LOC_Os03g21940 (Ribosomal protein L19) in Oryza sativa

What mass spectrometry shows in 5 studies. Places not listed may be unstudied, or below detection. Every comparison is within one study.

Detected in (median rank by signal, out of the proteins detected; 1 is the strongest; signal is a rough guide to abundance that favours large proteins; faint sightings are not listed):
  leaf [#460 of 2900 (3 studies, 430 to 1300)]
  leaf (Oryza sativa with Magnaporthe oryzae) [#580 of 2300 (1 study)]
  anther [#950 of 1700 (1 study)]

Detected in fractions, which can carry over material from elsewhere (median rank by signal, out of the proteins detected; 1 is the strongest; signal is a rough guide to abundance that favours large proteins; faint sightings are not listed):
  shoot, extracellular vesicles [#240 of 3900 (1 study)]
  shoot, extracellular vesicles (Oryza sativa with Rhizoctonia solani) [#550 of 3300 (1 study)]